GABRD Gamma-aminobutyric acid receptor subunit delta in Homo sapiens

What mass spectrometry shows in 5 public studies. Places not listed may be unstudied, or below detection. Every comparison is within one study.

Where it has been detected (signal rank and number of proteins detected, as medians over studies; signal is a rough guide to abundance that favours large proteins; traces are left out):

cerebellum; #2300 of 3700 (2 studies, 2000 to 2600)
prefrontal cortex; #4300 of 8500 (1 study)
white matter; #4200 of 6900 (1 study)

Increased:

human NCI-H1944 lung adenocarcinoma cells; IFN-γ (24 h) vs no IFN-γ, both with PTP4A1 siRNA: 2.7× (n=3)
human NCI-H1944 lung adenocarcinoma cells; IFN-γ (48 h) vs no IFN-γ, both with PTP4A1 siRNA: 2.4× (n=3)